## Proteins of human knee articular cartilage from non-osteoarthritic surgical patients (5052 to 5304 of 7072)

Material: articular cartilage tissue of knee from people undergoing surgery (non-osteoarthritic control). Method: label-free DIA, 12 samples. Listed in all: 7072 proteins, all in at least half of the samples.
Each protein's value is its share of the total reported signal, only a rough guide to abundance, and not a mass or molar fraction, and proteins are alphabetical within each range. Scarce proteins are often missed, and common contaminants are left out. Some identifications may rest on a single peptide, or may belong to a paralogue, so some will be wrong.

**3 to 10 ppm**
gene	accession
AACS	Q86V21
AAR2	Q9Y312
ABCB6	Q9NP58
ABCC1	P33527
ADARB1	P78563
AGAP3	Q96P47
AHR	P35869
AKAP8	O43823
ANAPC4	Q9UJX5
ANKRD13A	Q8IZ07
AP1G2	O75843
AP4S1	Q9Y587
APOBEC3G	Q9HC16
ARFGEF2	Q9Y6D5
ARHGEF10	O15013
ARHGEF18	Q6ZSZ5
ARMCX3	Q9UH62
ARPP19	P56211
ASCC3	Q8N3C0
ATP1B2	P14415
BAG6	P46379
BMP8B	P34820
BORCS7	Q96B45
BRAF	P15056
BRWD1	Q9NSI6
BTK	Q06187
BYSL	Q13895
C17orf75	Q9HAS0
C19orf12	Q9NSK7
CA13	Q8N1Q1
CARD9	Q9H257
CCDC134	Q9H6E4
CCDC88A	Q3V6T2
CCPG1	Q9ULG6
CDC42EP3	Q9UKI2
CDK17	Q00537
CDK4	P11802
CENPC	Q03188
CHD2	O14647
CHUK	O15111
CIAO1	O76071
CLCN7	P51798
CLIC6	Q96NY7
CLPX	O76031
CMSS1	Q9BQ75
CMTR1	Q8N1G2
COL21A1	Q96P44
COPS7B	Q9H9Q2
CPD	O75976
CRADD	P78560
CRLF3	Q8IUI8
DAGLB	Q8NCG7
DAPK3	O43293
DCAF6	Q58WW2
DEF6	Q9H4E7
DHX29	Q7Z478
DIS3	Q9Y2L1
DNAJC16	Q9Y2G8
DNMT1	P26358
DST	Q03001
DTX3L	Q8TDB6
ECSIT	Q9BQ95
EIF4G3	O43432
ELP3	Q9H9T3
EMG1	Q92979
ENPP6	Q6UWR7
EXD2	Q9NVH0
FAM120C	Q9NX05
FAM20A	Q96MK3
FAM20B	O75063
FBXO21	O94952
FBXO22	Q8NEZ5
FRY	Q5TBA9
FYB1	O15117
GAL3ST4	Q96RP7
GEMIN5	Q8TEQ6
GIPC2	Q8TF65
GPKOW	Q92917
GTF2H2/GTF2H2C	Q13888
GXYLT1	Q4G148
HBQ1	P09105
HDAC7	Q8WUI4
HGSNAT	Q68CP4
HLA-F	P30511
HRC	P23327
HTT	P42858
IFT122	Q9HBG6
IGF2BP2	Q9Y6M1
IGKV1D-43	A0A0B4J1Z2
IGKV6-21	A0A0C4DH24
IGLV3-27	P01718
IMPDH1	P20839
INPP4A	Q96PE3
ITSN2	Q9NZM3
KIF1C	O43896
KMT2A	Q03164
KPNA1	P52294
LCP2	Q13094
LMF1	Q96S06
LPIN2	Q92539
LRCH1	Q9Y2L9
LRRC41	Q15345
LUZP1	Q86V48
MAD1L1	Q9Y6D9
MALT1	Q9UDY8
MAN1B1	Q9UKM7
MANBA	O00462
METTL1	Q9UBP6
METTL14	Q9HCE5
MFF	Q9GZY8
MGAT5	Q09328
MIA2	Q96PC5
MIB1	Q86YT6
MIER1	Q8N108
MIOS	Q9NXC5
MLST8	Q9BVC4
MMGT1	Q8N4V1
MPEG1	Q2M385
MRPL4	Q9BYD3
MRPS2	Q9Y399
MRPS27	Q92552
MRPS31	Q92665
MTHFD2	P13995
MTOR	P42345
MVK	Q03426
NAA25	Q14CX7
NAIP	Q13075
NAP1L5	Q96NT1
NBAS	A2RRP1
NCAM2	O15394
NDC1	Q9BTX1
NDUFAF7	Q7L592
NFATC2	Q13469
NLE1	Q9NVX2
NLRX1	Q86UT6
NOL10	Q9BSC4
NOTCH2	Q04721
NR3C1	P04150
NUDT14	O95848
NUDT16L1	Q9BRJ7
NUDT18	Q6ZVK8
NUP50	Q9UKX7
OAS1	P00973
ODR4	Q5SWX8
OGT	O15294
OTUD7B	Q6GQQ9
OVCA2	Q8WZ82
PANK2	Q9BZ23
PCDH7	O60245
PDE3B	Q13370
PDGFD	Q9GZP0
PHC2	Q8IXK0
PHF10	Q8WUB8
PIEZO1	Q92508
PIK3CB	P42338
PIKFYVE	Q9Y2I7
PLCL1	Q15111
PNN	Q9H307
POLDIP3	Q9BY77
POLQ	O75417
POLR2A	P24928
POLR2G	P62487
POP1	Q99575
PPAT	Q06203
PPP1R18	Q6NYC8
PPP6R2	O75170
PTK2	Q05397
PTPMT1	Q8WUK0
PTPRZ1	P23471
PYROXD2	Q8N2H3
RANBP6	O60518
RANBP9	Q96S59
RBFOX2	O43251
RFC2	P35250
RFT1	Q96AA3
RHBDF2	Q6PJF5
RHOQ	P17081
RINT1	Q6NUQ1
RNF25	Q96BH1
RPS6KA1	Q15418
RPS6KA4	O75676
RRM1	P23921
RTF1	Q92541
SAFB2	Q14151
SAT2	Q96F10
SBF1	O95248
SCARB1	Q8WTV0
SCYL2	Q6P3W7
SDF2	Q99470
SEC16A	O15027
SF3B5	Q9BWJ5
SFT2D3	Q587I9
SIK2	Q9H0K1
SIN3A	Q96ST3
SLC30A5	Q8TAD4
SLC30A6	Q6NXT4
SLC4A7	Q9Y6M7
SLC66A2	Q8N2U9
SLIT2	O94813
SLMAP	Q14BN4
SMAP	O00193
SMG8	Q8ND04
SNAPIN	O95295
SNX30	Q5VWJ9
SON	P18583
SPATS2	Q86XZ4
SPECC1L	Q69YQ0
SPTLC2	O15270
SRSF11	Q05519
STK10	O94804
STX10	O60499
STX17	P56962
SYMPK	Q92797
TANGO2	Q6ICL3
TBC1D13	Q9NVG8
TBC1D23	Q9NUY8
TBC1D4	O60343
TBRG4	Q969Z0
TEX10	Q9NXF1
TEX264	Q9Y6I9
TGFB2	P61812
TGFBR3	Q03167
THNSL2	Q86YJ6
THOC1	Q96FV9
TIMM22	Q9Y584
TLE3	Q04726
TLR7	Q9NYK1
TMEM11	P17152
TMEM135	Q86UB9
TMEM164	Q5U3C3
TMF1	P82094
TOR1B	O14657
TRAPPC11	Q7Z392
TRAPPC8	Q9Y2L5
TRIM33	Q9UPN9
TRIP12	Q14669
TUBGCP3	Q96CW5
TULP3	O75386
TVP23B	Q9NYZ1
TXNIP	Q9H3M7
TYK2	P29597
VAV2	P52735
VPS8	Q8N3P4
WBP11	Q9Y2W2
WDR45B	Q5MNZ6
WDTC1	Q8N5D0
WNK1	Q9H4A3
WTAP	Q15007
XPO5	Q9HAV4
YOD1	Q5VVQ6
ZFYVE16	Q7Z3T8
ZMYND8	Q9ULU4
ZRANB2	O95218